## TTN Titin in Gallus gallus

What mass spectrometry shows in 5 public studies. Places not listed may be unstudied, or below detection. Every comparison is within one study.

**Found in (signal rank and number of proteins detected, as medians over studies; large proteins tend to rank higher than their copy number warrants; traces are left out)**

• breast muscle | rank 4 of 840 (2 studies, 1 to 6)
• blood plasma | rank 99 of 660 (1 study)
• liver | rank 2200 of 5300 (1 study)
• brain | rank 2400 of 6300 (1 study)